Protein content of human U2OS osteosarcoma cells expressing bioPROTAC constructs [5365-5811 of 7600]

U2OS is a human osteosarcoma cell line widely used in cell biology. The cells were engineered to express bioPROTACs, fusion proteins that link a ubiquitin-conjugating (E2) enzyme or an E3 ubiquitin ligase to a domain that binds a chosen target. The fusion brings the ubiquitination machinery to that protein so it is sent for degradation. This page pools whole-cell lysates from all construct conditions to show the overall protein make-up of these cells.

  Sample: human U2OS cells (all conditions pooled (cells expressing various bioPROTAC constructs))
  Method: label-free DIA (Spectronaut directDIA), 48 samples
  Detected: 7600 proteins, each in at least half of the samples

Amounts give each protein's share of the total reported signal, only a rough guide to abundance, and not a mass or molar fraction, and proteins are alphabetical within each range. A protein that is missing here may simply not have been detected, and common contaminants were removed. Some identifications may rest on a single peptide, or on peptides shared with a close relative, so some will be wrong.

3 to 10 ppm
  ATP-dependent translocase ABCB1 (ABCB1)
  ATP-binding cassette sub-family C member 4 (ABCC4)
  ATP-binding cassette sub-family C member 5 (ABCC5)
  Short-chain specific acyl-CoA dehydrogenase, mitochondrial (ACADS)
  Arf-GAP with coiled-coil, ANK repeat and PH domain-containing protein 2 (ACAP2)
  Malonate--CoA ligase ACSF3, mitochondrial (ACSF3)
  Long-chain-fatty-acid--CoA ligase 4 (ACSL4)
  Probable inactive tRNA-specific adenosine deaminase-like protein 3 (ADAT3)
  Adipocyte enhancer-binding protein 1 (AEBP1)
  Apoptosis-enhancing nuclease (AEN)
  Actin filament-associated protein 1 (AFAP1)
  Adenosylhomocysteinase 3 (AHCYL2)
  Transcription factor Gibbin (AHDC1)
  Allograft inflammatory factor 1-like (AIF1L)
  Ferroptosis suppressor protein 1 (AIFM2)
  RAC-alpha serine/threonine-protein kinase (AKT1)
  tRNA (carboxymethyluridine(34)-5-O)-methyltransferase ALKBH8 (ALKBH8)
  Polyunsaturated fatty acid 5-lipoxygenase (ALOX5)
  E3 ubiquitin-protein ligase AMFR (AMFR)
  Angiomotin (AMOT)
  Serine/threonine-protein phosphatase 6 regulatory ankyrin repeat subunit B (ANKRD44)
  Ankyrin repeat and SAM domain-containing protein 3 (ANKS3)
  AP-2 complex subunit alpha-2 (AP2A2)
  AP-2 complex subunit sigma (AP2S1)
  AP-5 complex subunit zeta-1 (AP5Z1)
  DNA dC->dU-editing enzyme APOBEC-3F (APOBEC3F)
  Aprataxin (APTX)
  Arf-GAP with Rho-GAP domain, ANK repeat and PH domain-containing protein 3 (ARAP3)
  Rho GTPase-activating protein 11A (ARHGAP11A)
  ADP-ribosylation factor-like protein 4C (ARL4C)
  ADP-ribosylation factor-like protein 5B (ARL5B)
  Beta-arrestin-1 (ARRB1)
  Aspartate beta-hydroxylase domain-containing protein 2 (ASPHD2)
  Putative Polycomb group protein ASXL2 (ASXL2)
  Alpha-tubulin N-acetyltransferase 1 (ATAT1)
  Cyclic AMP-dependent transcription factor ATF-3 (ATF3)
  Plasma membrane calcium-transporting ATPase 4 (ATP2B4)
  Ataxin-1 (ATXN1)
  Cell death regulator Aven (AVEN)
  5-azacytidine-induced protein 2 (AZI2)
  Beta-1,4-glucuronyltransferase 1 (B4GAT1)
  BRISC and BRCA1-A complex member 1 (BABAM1)
  Bcl2-associated agonist of cell death (BAD)
  BAG family molecular chaperone regulator 4 (BAG4)
  Protein BANP (BANP)
  2-oxoisovalerate dehydrogenase subunit alpha, mitochondrial (BCKDHA)
  Branched-chain alpha-ketoacid dehydrogenase kinase (BCKDK)
  Bcl-2-like protein 2 (BCL2L2)
  B-cell CLL/lymphoma 9 protein (BCL9)
  Bridging integrator 3 (BIN3)
  Biogenesis of lysosome-related organelles complex 1 subunit 4 (BLOC1S4)
  Bridge-like lipid transfer protein family member 3A (BLTP3A)
  Fanconi anemia group J protein (BRIP1)
  Protein Njmu-R1 (C17orf75)
  UPF0711 protein C18orf21 (C18orf21)
  C1GALT1-specific chaperone 1 (C1GALT1C1)
  Uncharacterized protein C1orf50 (C1orf50)
  C1q-related factor (C1QL1)
  C2 domain-containing protein 5 (C2CD5)
  CDK2-associated and cullin domain-containing protein 1 (CACUL1)
  Cell adhesion molecule 3 (CADM3)
  Calcium/calmodulin-dependent protein kinase kinase 2 (CAMKK2)
  Caspase recruitment domain-containing protein 19 (CARD19)
  Probable cysteine--tRNA ligase, mitochondrial (CARS2)
  Caskin-2 (CASKIN2)
  Chromobox protein homolog 6 (CBX6)
  Coiled-coil domain-containing protein 40 (CCDC40)
  Coiled-coil domain-containing protein 85C (CCDC85C)
  Coiled-coil alpha-helical rod protein 1 (CCHCR1)
  Cyclin-T2 (CCNT2)
  Codanin-1 (CDAN1)
  M-phase inducer phosphatase 2 (CDC25B)
  Hsp90 co-chaperone Cdc37-like 1 (CDC37L1)
  Cdc42 effector protein 3 (CDC42EP3)
  Cadherin-4 (CDH4)
  Cyclin-dependent kinase 11A (CDK11A)
  Cyclin-dependent kinase 16 (CDK16)
  Centromere-associated protein E (CENPE)
  Centromere protein I (CENPI)
  Centromere protein K (CENPK)
  Centromere protein S (CENPS)
  Centromere protein T (CENPT)
  Serine/threonine-protein kinase Chk2 (CHEK2)
  Charged multivesicular body protein 1b (CHMP1B)
  Charged multivesicular body protein 2a (CHMP2A)
  Charged multivesicular body protein 4c (CHMP4C)
  Chromosome transmission fidelity protein 8 homolog (CHTF8)
  Cytosolic iron-sulfur assembly component 3 (CIAO3)
  Cyclin-dependent kinase 2-interacting protein (CINP)
  Bis(monoacylglycero)phosphate synthase CLN5 (CLN5)
  CKLF-like MARVEL transmembrane domain-containing protein 3 (CMTM3)
  CCR4-NOT transcription complex subunit 11 (CNOT11)
  Contactin-associated protein 1 (CNTNAP1)
  Conserved oligomeric Golgi complex subunit 6 (COG6)
  Conserved oligomeric Golgi complex subunit 8 (COG8)
  Collagen alpha-1(XXVIII) chain (COL28A1)
  Collagen alpha-1(II) chain (COL2A1)
  Collagen alpha-1(IV) chain (COL4A1)
  Very large A-kinase anchor protein (CRYBG3)
  Casein kinase I isoform epsilon (CSNK1E)
  Beta-catenin-interacting protein 1 (CTNNBIP1)
  Cathepsin L2 (CTSV)
  Plasma membrane ascorbate-dependent reductase CYBRD1 (CYBRD1)
  DDB1- and CUL4-associated factor 11 (DCAF11)
  DDB1- and CUL4-associated factor 15 (DCAF15)
  DET1- and DDB1-associated protein 1 (DDA1)
  DENN domain-containing protein 10 (DENND10)
  DEP domain-containing protein 7 (DEPDC7)
  Dynein axonemal assembly factor 10 (DNAAF10)
  DnaJ homolog subfamily C member 14 (DNAJC14)
  Dedicator of cytokinesis protein 10 (DOCK10)
  Ribonuclease 3 (DROSHA)
  Segment polarity protein dishevelled homolog DVL-2 (DVL2)
  Dymeclin (DYM)
  EEF1A lysine methyltransferase 4 (EEF1AKMT4/EEF1AKMT4-ECE2)
  Ephrin-B3 (EFNB3)
  Epidermal growth factor receptor (EGFR)
  EH domain-containing protein 2 (EHD2)
  EP300-interacting inhibitor of differentiation 1 (EID1)
  Eukaryotic translation initiation factor 2-alpha kinase 1 (EIF2AK1)
  Eukaryotic translation initiation factor 4E-binding protein 2 (EIF4EBP2)
  Protein ELFN1 (ELFN1)
  Very long chain fatty acid elongase 5 (ELOVL5)
  ER membrane protein complex subunit 9 (EMC9)
  Band 4.1-like protein 5 (EPB41L5)
  Epidermal growth factor receptor kinase substrate 8 (EPS8)
  Receptor tyrosine-protein kinase erbB-2 (ERBB2)
  N-acetyltransferase ESCO2 (ESCO2)
  Splicing factor ESS-2 homolog (ESS2)
  Ethanolamine kinase 1 (ETNK1)
  Exocyst complex component 6 (EXOC6)
  Exosome complex component RRP4 (EXOSC2)
  Exostosin-2 (EXT2)
  Exostosin-like 3 (EXTL3)
  Protein FAM118B (FAM118B)
  Soluble lamin-associated protein of 75 kDa (FAM169A)
  Protein FAM171A1 (FAM171A1)
  Protein FAM204A (FAM204A)
  Protein FAM83H (FAM83H)
  Fanconi anemia group A protein (FANCA)
  Fanconi anemia group G protein (FANCG)
  Filamin-binding LIM protein 1 (FBLIM1)
  F-box/LRR-repeat protein 20 (FBXL20)
  F-box/LRR-repeat protein 6 (FBXL6)
  F-box only protein 5 (FBXO5)
  rRNA-processing protein FCF1 homolog (FCF1)
  Tyrosine-protein kinase Fer (FER)
  Folliculin (FLCN)
  Protein farnesyltransferase subunit beta (FNTB)
  Focadhesin (FOCAD)
  Furin (FURIN)
  Gem-associated protein 8 (GEMIN8)
  Putative glutathione hydrolase 3 proenzyme (GGT3P/GGT1/GGT2P)
  Glutathione hydrolase 7 (GGT7)
  Glycolipid transfer protein (GLTP)
  Golgin subfamily A member 1 (GOLGA1)
  Golgi phosphoprotein 3 (GOLPH3)
  Glypican-6 (GPC6)
  GSK3B-interacting protein (GSKIP)
  Glutathione S-transferase C-terminal domain-containing protein (GSTCD)
  Transcription initiation factor IIA subunit 2 (GTF2A2)
  General transcription factor IIH subunit 5 (GTF2H5)
  GTP-binding protein 2 (GTPBP2)
  5-taurinomethyluridine-[tRNA] synthase subunit GTPB3, mitochondrial (GTPBP3)
  Hydroxyacylglutathione hydrolase, mitochondrial (HAGH)
  Protein HEG homolog 1 (HEG1)
  E3 ubiquitin-protein ligase HERC2 (HERC2)
  SWI/SNF-related matrix-associated actin-dependent regulator of chromatin subfamily E member 1-related (HMG20B)
  Homeobox protein Hox-B7 (HOXB7)
  Homeobox protein Hox-C10 (HOXC10)
  Histamine H1 receptor (HRH1)
  3-keto-steroid reductase/17-beta-hydroxysteroid dehydrogenase 7 (HSD17B7)
  HSPB1-associated protein 1 (HSPBAP1)
  Intraflagellar transport protein 52 homolog (IFT52)
  Intraflagellar transport-associated protein (IFTAP)
  Insulin-like growth factor-binding protein 7 (IGFBP7)
  Immunoglobulin superfamily member 8 (IGSF8)
  Chromatin-remodeling ATPase INO80 (INO80)
  Inositol polyphosphate 4-phosphatase type II (INPP4B)
  Inositol-pentakisphosphate 2-kinase (IPPK)
  Insulin receptor substrate 1 (IRS1)
  Iron-sulfur cluster assembly 1 homolog, mitochondrial (ISCA1)
  T-cell immunomodulatory protein (ITFG1)
  Integrin alpha-7 (ITGA7)
  Integral membrane protein 2C (ITM2C)
  Voltage-gated potassium channel subunit beta-2 (KCNAB2)
  Uncharacterized protein KIAA1143 (KIAA1143)
  Kinesin-like protein KIF13A (KIF13A)
  Kinesin-like protein KIF20A (KIF20A)
  Kinesin-associated protein 3 (KIFAP3)
  Kelch-like protein 18 (KLHL18)
  Laminin subunit beta-2 (LAMB2)
  La-related protein 6 (LARP6)
  Galectin-8 (LGALS8)
  LIM domain-containing protein 2 (LIMD2)
  Protein lin-37 homolog (LIN37)
  Lon protease homolog 2, peroxisomal (LONP2)
  Leucine-rich repeat-containing protein 1 (LRRC1)
  U6 snRNA-associated Sm-like protein LSm5 (LSM5)
  Protein LTO1 homolog (LTO1)
  MAD2L1-binding protein (MAD2L1BP)
  Melanoma-associated antigen 6 (MAGEA6)
  Membrane-associated guanylate kinase, WW and PDZ domain-containing protein 1 (MAGI1)
  Protein mago nashi homolog (MAGOH)
  Endoplasmic reticulum mannosyl-oligosaccharide 1,2-alpha-mannosidase (MAN1B1)
  Mitogen-activated protein kinase kinase kinase kinase 3 (MAP4K3)
  MAP kinase-activated protein kinase 2 (MAPKAPK2)
  MAP/microtubule affinity-regulating kinase 3 (MARK3)
  Minichromosome maintenance domain-containing protein 2 (MCMDC2)
  Maternal embryonic leucine zipper kinase (MELK)
  Hepatocyte growth factor receptor (MET)
  RNA N(6)-adenosine-methyltransferase METTL16 (METTL16)
  rRNA N(6)-adenosine-methyltransferase METTL5 (METTL5)
  Probable maltase-glucoamylase 2 (MGAM2)
  Methylated-DNA--protein-cysteine methyltransferase (MGMT)
  E3 ubiquitin-protein ligase MGRN1 (MGRN1)
  Mesoderm induction early response protein 3 (MIER3)
  Corrinoid adenosyltransferase MMAB (MMAB)
  Molybdenum cofactor sulfurase (MOCOS)
  Vacuolar fusion protein MON1 homolog B (MON1B)
  MORC family CW-type zinc finger protein 3 (MORC3)
  MAGUK p55 subfamily member 2 (MPP2)
  MAGUK p55 subfamily member 7 (MPP7)
  Small ribosomal subunit protein uS12m (MRPS12)
  Methionine-R-sulfoxide reductase B2, mitochondrial (MSRB2)
  Transcription termination factor 4, mitochondrial (MTERF4)
  Methionyl-tRNA formyltransferase, mitochondrial (MTFMT)
  Mitochondrial fission regulator 1 (MTFR1)
  Translation initiation factor IF-2, mitochondrial (MTIF2)
  Myeloid-associated differentiation marker (MYADM)
  Myb-related protein B (MYBL2)
  Myosin light chain kinase, smooth muscle (MYLK)
  Nck-associated protein 5-like (NCKAP5L)
  NCK-interacting protein with SH3 domain (NCKIPSD)
  Nuclear receptor coactivator 7 (NCOA7)
  Nebulin (NEB)
  Serine/threonine-protein kinase Nek6 (NEK6)
  Neurofibromin (NF1)
  Neurofascin (NFASC)
  NF-kappa-B inhibitor alpha (NFKBIA)
  Nuclear transcription factor Y subunit beta (NFYB)
  Neugrin (NGRN)
  Uncharacterized protein NKAPD1 (NKAPD1)
  NF-kappa-B inhibitor-interacting Ras-like protein 1 (NKIRAS1)
  NF-kappa-B inhibitor-interacting Ras-like protein 2 (NKIRAS2)
  Nucleoplasmin-3 (NPM3)
  tRNA (cytosine(72)-C(5))-methyltransferase NSUN6 (NSUN6)
  Diphosphoinositol polyphosphate phosphohydrolase NUDT4B (NUDT4B/NUDT4)
  ORC ubiquitin ligase 1 (OBI1)
  Obscurin-like protein 1 (OBSL1)
  2-oxoglutarate dehydrogenase-like, mitochondrial (OGDHL)
  Protein Mis18-beta (OIP5)
  5-oxoprolinase (OPLAH)
  Optineurin (OPTN)
  ORM1-like protein 2 (ORMDL2/ORMDL3/ORMDL1)
  Oxysterol-binding protein-related protein 2 (OSBPL2)
  Oxysterol-binding protein-related protein 6 (OSBPL6)
  Oxidoreductase-like domain-containing protein 1 (OXLD1)
  3-oxoacyl-[acyl-carrier-protein] synthase, mitochondrial (OXSM)
  Partitioning defective 6 homolog beta (PARD6B)
  Poly(ADP-ribose) glycohydrolase (PARG)
  Presenilin-associated rhomboid-like protein, mitochondrial (PARL)
  Protein mono-ADP-ribosyltransferase PARP14 (PARP14)
  Propionyl-CoA carboxylase beta chain, mitochondrial (PCCB)
  Protocadherin gamma-B5 (PCDHGB5/PCDHGB2/PCDHGB1)
  Pecanex-like protein 1 (PCNX1)
  cGMP-dependent 3',5'-cyclic phosphodiesterase (PDE2A)
  PDZ domain-containing protein 11 (PDZD11)
  Peroxisomal membrane protein PEX13 (PEX13)
  6-phosphofructo-2-kinase/fructose-2,6-bisphosphatase 4 (PFKFB4)
  Phosphatase and actin regulator 4 (PHACTR4)
  PHD finger protein 20-like protein 1 (PHF20L1)
  Phosphatidylinositol 5-phosphate 4-kinase type-2 alpha (PIP4K2A)
  Type 1 phosphatidylinositol 4,5-bisphosphate 4-phosphatase (PIP4P1)
  Polycystin-2 (PKD2)
  cAMP-dependent protein kinase inhibitor beta (PKIB)
  Membrane-associated tyrosine- and threonine-specific cdc2-inhibitory kinase (PKMYT1)
  1-phosphatidylinositol 4,5-bisphosphate phosphodiesterase eta-1 (PLCH1)
  Pleckstrin homology domain-containing family F member 1 (PLEKHF1)
  Puratrophin-1 (PLEKHG4)
  Plexin-D1 (PLXND1)
  PMS1 protein homolog 1 (PMS1)
  DNA-directed RNA polymerase III subunit RPC7 (POLR3G)
  Protein O-mannose kinase (POMK)
  Protein-serine O-palmitoleoyltransferase porcupine (PORCN)
  Inositol hexakisphosphate and diphosphoinositol-pentakisphosphate kinase 1 (PPIP5K1)
  Protein phosphatase 1 regulatory subunit 16A (PPP1R16A)
  Serine/threonine-protein phosphatase 2A regulatory subunit B'' subunit alpha (PPP2R3A)
  Serine/threonine-protein phosphatase 2A 56 kDa regulatory subunit alpha isoform (PPP2R5A)
  Inactive tyrosine-protein kinase PRAG1 (PRAG1)
  Protein arginine N-methyltransferase 9 (PRMT9)
  26S proteasome non-ATPase regulatory subunit 10 (PSMD10)
  Phosphatidylinositol 3,4,5-trisphosphate 3-phosphatase and dual-specificity protein phosphatase PTEN (PTEN)
  Pseudouridine-5'-phosphatase (PUDP)
  Pseudouridylate synthase PUS7L (PUS7L)
  Pyrroline-5-carboxylate reductase 2 (PYCR2)
  Glutamyl-tRNA(Gln) amidotransferase subunit A, mitochondrial (QRSL1)
  Glutamine and serine-rich protein 1 (QSER1)
  Sulfhydryl oxidase 1 (QSOX1)
  Ras-related protein Rab-24 (RAB24)
  Ras-related protein Rab-33B (RAB33B)
  Ras-related protein Rap-2a (RAP2A)
  Ras-related protein Rap-2c (RAP2C)
  Rap guanine nucleotide exchange factor 6 (RAPGEF6)
  Ras GTPase-activating protein 2 (RASA2)
  RELT-like protein 1 (RELL1)
  RAD50-interacting protein 1 (RINT1)
  RNA ligase 1 (RLIG1)
  Prorelaxin H1 (RLN1)
  RecQ-mediated genome instability protein 1 (RMI1)
  Ribonuclease T2 (RNASET2)
  E3 ubiquitin-protein ligase RNF113A (RNF113A)
  E3 ubiquitin-protein ligase RNF34 (RNF34)
  RNA-binding region-containing protein 3 (RNPC3)
  Ribonuclease P protein subunit p40 (RPP40)
  Protein RUFY3 (RUFY3)
  RWD domain-containing protein 2B (RWDD2B)
  Sarcosine dehydrogenase, mitochondrial (SARDH)
  Protein SCO2 homolog, mitochondrial (SCO2)
  Secernin-2 (SCRN2)
  Syndecan-4 (SDC4)
  Succinate dehydrogenase assembly factor 3, mitochondrial (SDHAF3)
  Succinate dehydrogenase cytochrome b560 subunit, mitochondrial (SDHC)
  Semaphorin-4C (SEMA4C)
  Small EDRK-rich factor 2 (SERF2)
  Histone-lysine N-methyltransferase SETMAR (SETMAR)
  Shugoshin 2 (SGO2)
  SH3 domain-binding protein 5-like (SH3BP5L)
  SH3 and PX domain-containing protein 2A (SH3PXD2A)
  SH2 domain-containing adapter protein B (SHB)
  Protein Shroom2 (SHROOM2)
  E3 ubiquitin-protein ligase SIAH1 (SIAH1)
  Serine/threonine-protein kinase SIK2 (SIK2)
  Suppressor of IKBKE 1 (SIKE1)
  Paired amphipathic helix protein Sin3b (SIN3B)
  SIN3-HDAC complex-associated factor (SINHCAF)
  NAD-dependent protein deacylase sirtuin-6 (SIRT6)
  Homeobox protein SIX4 (SIX4)
  Sulfate transporter (SLC26A2)
  High affinity copper uptake protein 1 (SLC31A1)
  Choline transporter-like protein 1 (SLC44A1)
  Sodium/hydrogen exchanger 1 (SLC9A1)
  Slit homolog 1 protein (SLIT1)
  Mothers against decapentaplegic homolog 2 (SMAD2)
  Guanine nucleotide exchange protein SMCR8 (SMCR8)
  Acid sphingomyelinase-like phosphodiesterase 3b (SMPDL3B)
  U11/U12 small nuclear ribonucleoprotein 48 kDa protein (SNRNP48)
  Sorting nexin-16 (SNX16)
  Sorting nexin-30 (SNX30)
  Sorting nexin-33 (SNX33)
  Sorbin and SH3 domain-containing protein 2 (SORBS2)
  Sortilin (SORT1)
  Transcription factor SOX-12 (SOX12)
  Transcription factor Sp4 (SP4)
  Sperm surface protein Sp17 (SPA17)
  Protein Spindly (SPDL1)
  Helicase SRCAP (SRCAP)
  Microtubule nucleation factor SSNA1 (SSNA1)
  CMP-N-acetylneuraminate-beta-galactosamide-alpha-2,3-sialyltransferase 1 (ST3GAL1)
  Signal transducer and activator of transcription 6 (STAT6)
  Serine/threonine-protein kinase 11-interacting protein (STK11IP)
  Serine/threonine-protein kinase 35 (STK35)
  Syntaxin-6 (STX6)
  STAGA complex 65 subunit gamma (SUPT7L)
  Nesprin-3 (SYNE3)
  TBC1 domain family member 24 (TBC1D24)
  TBC1 domain family member 25 (TBC1D25)
  Tubulin-specific chaperone cofactor E-like protein (TBCEL)
  F-box-like/WD repeat-containing protein TBL1XR1 (TBL1XR1)
  TATA-box-binding protein (TBP)
  TATA box-binding protein-like 1 (TBPL1)
  Transcription elongation factor A protein 3 (TCEA3)
  Transcriptional enhancer factor TEF-1 (TEAD1)
  Transcriptional enhancer factor TEF-3 (TEAD4)
  Transcription elongation factor, mitochondrial (TEFM)
  Transcription factor AP-4 (TFAP4)
  TCF3 fusion partner (TFPT)
  TGF-beta receptor type-1 (TGFBR1)
  Mitochondrial import inner membrane translocase subunit Tim8 B (TIMM8B)
  Protein lifeguard 3 (TMBIM1)
  Transmembrane emp24 domain-containing protein 2 (TMED2)
  Complex I assembly factor TMEM126B, mitochondrial (TMEM126B)
  Putative divalent cation/proton antiporter TMEM165 (TMEM165)
  Thiol S-methyltransferase TMT1B (TMT1B)
  Thioredoxin-related transmembrane protein 4 (TMX4)
  Transportin-2 (TNPO2)
  Trinucleotide repeat-containing gene 18 protein (TNRC18)
  Trinucleotide repeat-containing gene 6A protein (TNRC6A)
  Trafficking protein particle complex subunit 8 (TRAPPC8)
  Three-prime repair exonuclease 1 (TREX1)
  E3 ubiquitin-protein ligase TRIM58 (TRIM58)
  E3 ubiquitin-protein ligase TRIM65 (TRIM65)
  Transient receptor potential cation channel subfamily M member 4 (TRPM4)
  tRNA 2'-phosphotransferase 1 (TRPT1)
  Hamartin (TSC1)
  tRNA-splicing endonuclease subunit Sen54 (TSEN54)
  Tsukushi (TSKU)
  18S rRNA aminocarboxypropyltransferase (TSR3)
  Thiosulfate:glutathione sulfurtransferase (TSTD1)
  Tetratricopeptide repeat protein 14 (TTC14)
  Transcription termination factor 1 (TTF1)
  TELO2-interacting protein 2 (TTI2)
  Tumor suppressor candidate gene 1 protein (TUSC1)
  Speckle targeted PIP5K1A-regulated poly(A) polymerase (TUT1)
  Terminal uridylyltransferase 4 (TUT4)
  Ubinuclein-1 (UBN1)
  UBX domain-containing protein 2A (UBXN2A)
  Uridine-cytidine kinase 1 (UCK1)
  UDP-glucose:glycoprotein glucosyltransferase 2 (UGGT2)
  E3 ubiquitin-protein ligase UHRF2 (UHRF2)
  UL16-binding protein 2 (ULBP2)
  UBAP1-MVB12-associated (UMA)-domain containing protein 1 (UMAD1)
  RING finger protein unkempt homolog (UNK)
  Ubiquitin carboxyl-terminal hydrolase 1 (USP1)
  Probable U3 small nucleolar RNA-associated protein 11 (UTP11)
  von Hippel-Lindau disease tumor suppressor (VHL)
  Very low-density lipoprotein receptor (VLDLR)
  Vacuolar ATPase assembly protein VMA22 (VMA22)
  Vesicle transport through interaction with t-SNAREs homolog 1A (VTI1A)
  Actin-binding protein WASF1 (WASF1)
  WD repeat-containing protein 41 (WDR41)
  WD repeat domain phosphoinositide-interacting protein 4 (WDR45)
  WD repeat-containing protein 81 (WDR81)
  WD repeat domain-containing protein 83 (WDR83)
  NEDD4-like E3 ubiquitin-protein ligase WWP1 (WWP1)
  E3 ubiquitin-protein ligase XIAP (XIAP)
  Exportin-4 (XPO4)
  3'-5' RNA helicase YTHDC2 (YTHDC2)
  Zinc finger and BTB domain-containing protein 1 (ZBTB1)
  Zinc finger and BTB domain-containing protein 2 (ZBTB2)
  Zinc finger and BTB domain-containing protein 7A (ZBTB7A)
  Zinc finger CCCH domain-containing protein 3 (ZC3H3)
  Palmitoyltransferase ZDHHC18 (ZDHHC18)
  Palmitoyltransferase ZDHHC20 (ZDHHC20)
  Zinc finger E-box-binding homeobox 1 (ZEB1)
  mRNA decay activator protein ZFP36L2 (ZFP36L2)
  Zinc finger X-chromosomal protein (ZFX)
  Zinc fingers and homeoboxes protein 1 (ZHX1)
  Zinc finger protein 217 (ZNF217)
  Zinc finger protein 48 (ZNF48)
  Zinc finger protein 510 (ZNF510)
  Zinc finger protein 687 (ZNF687)
  Zinc finger protein 800 (ZNF800)
  Zinc finger protein 845 (ZNF845)
  Zinc finger HIT domain-containing protein 3 (ZNHIT3)
  E3 ubiquitin-protein ligase ZNRF2 (ZNRF2)
  Zinc finger and SCAN domain-containing protein 26 (ZSCAN26)